Schizosaccharomyces pombe Uncharacterized aminotransferase C6B12.04c (SPAC6B12.04c)

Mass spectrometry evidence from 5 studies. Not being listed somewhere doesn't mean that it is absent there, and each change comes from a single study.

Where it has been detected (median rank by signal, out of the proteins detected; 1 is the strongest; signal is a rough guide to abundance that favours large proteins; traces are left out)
cultured cells: no. 820 of 2400 (3 studies, 650 to 1000)

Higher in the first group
phosphate-free medium for 4 h vs before starvation, in Schizosaccharomyces pombe whole-cell lysates: 1.3×
phosphate-free medium for 8 h vs before starvation, in Schizosaccharomyces pombe whole-cell lysates: 1.7×
phosphate-free medium for 12 h vs before starvation, in Schizosaccharomyces pombe whole-cell lysates: 1.9×
phosphate-free medium for 24 h vs before starvation, in Schizosaccharomyces pombe whole-cell lysates: 2.4×
phosphate starvation for 12 h vs phosphate-replete medium, in culture medium of Schizosaccharomyces pombe cells grown in defined synthetic medium for 12 h: 3.3× (n=3)

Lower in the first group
thiamine (6 h, slp1 repression) vs 0 h, in fission yeast p41-nmt1:slp1 cells grown in EMM: 1.5× (n=4)